**Nitrososphaera viennensis tktB, Transketolase, C-terminal subunit**

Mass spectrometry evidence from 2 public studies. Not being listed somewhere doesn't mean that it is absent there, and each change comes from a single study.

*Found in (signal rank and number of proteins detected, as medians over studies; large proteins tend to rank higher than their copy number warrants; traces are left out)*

- cultured cells | #390 of 1100 (2 studies, 370 to 410)

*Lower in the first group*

- 0.1 mM vs 2 mM inorganic carbon, with catalase, in Nitrososphaera viennensis strain EN76 cultures: 1.7× (n=9)
- 0 mM vs 0.25 mM inorganic carbon, with pyruvate, in Nitrososphaera viennensis strain EN76 cultures: 1.9× (n=5)